**NCU09326 Probable beta-glucosidase btgE, Neurospora crassa [Q7SD58]**

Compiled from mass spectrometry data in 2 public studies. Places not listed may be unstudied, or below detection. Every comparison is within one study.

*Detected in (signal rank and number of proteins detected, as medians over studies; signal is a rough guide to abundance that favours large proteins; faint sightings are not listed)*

* cultured cells [rank 680 of 3600 (1 study)]
* mycelium [rank 1500 of 3600 (1 study)]
* conidia [rank 2200 of 3600 (1 study)]